**Caenorhabditis elegans CELE_K08E3.5 – UTP--glucose-1-phosphate uridylyltransferase**

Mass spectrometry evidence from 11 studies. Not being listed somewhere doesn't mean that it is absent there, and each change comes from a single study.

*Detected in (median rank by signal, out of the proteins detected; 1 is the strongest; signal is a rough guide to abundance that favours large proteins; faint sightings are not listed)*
whole body [rank 300 of 4900 (4 studies, 160 to 560)]
young adult [rank 410 of 4900 (3 studies, 310 to 470)]
dauer larva [rank 340 of 3100 (1 study)]
whole organism [rank 430 of 4100 (2 studies, 400 to 460)]
larva [rank 470 of 3300 (1 study)]

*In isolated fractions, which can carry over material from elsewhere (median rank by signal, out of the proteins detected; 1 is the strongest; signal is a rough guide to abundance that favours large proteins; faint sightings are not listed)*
whole-animal lysate, soluble fraction [rank 110 of 4000 (1 study)]
whole-animal lysate, insoluble fraction [rank 570 of 2700 (1 study)]

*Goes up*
insoluble fraction of lysate from non-synchronized hsp-17 deletion Caenorhabditis elegans heated at 37 °C; added Sip1 vs no added chaperone: 1.8x (n=4)

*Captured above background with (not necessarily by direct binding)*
antiserum co-immunoprecipitations from lysate of mixed-stage Caenorhabditis elegans worms; Hsp16.2 pull-down vs pre-immune serum control, at 20 °C: 17x (n=3)
antiserum co-immunoprecipitations from lysate of mixed-stage Caenorhabditis elegans worms; Hsp16.2 pull-down vs pre-immune serum control, at 37 °C: 21x (n=3)